# Complex I-B18 (NDUFB7) in Gallus gallus

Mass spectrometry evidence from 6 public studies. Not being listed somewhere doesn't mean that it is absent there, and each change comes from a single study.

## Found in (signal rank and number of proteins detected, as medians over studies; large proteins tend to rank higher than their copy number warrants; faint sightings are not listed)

liver: no. 480 of 1200 (1 study)
midbrain: no. 2000 of 5800 (1 study)
DT40 cells: no. 2300 of 6100 (1 study)
chondrogenic micromass culture: no. 2400 of 5900 (1 study)

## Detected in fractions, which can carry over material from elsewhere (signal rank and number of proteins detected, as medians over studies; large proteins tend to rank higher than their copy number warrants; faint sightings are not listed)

pectoralis major muscle, sarcoplasmic reticulum: no. 370 of 1700 (1 study)

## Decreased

chondrogenic micromass cultures from chicken embryonic limb bud chondroprogenitor cells; day 15 vs day 1 of chondrogenic culture: 1.8× (n=3)

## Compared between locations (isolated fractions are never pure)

Gallus gallus embryo cells; migrasomes (trypsin) vs cell body: 2.1× higher (n=2)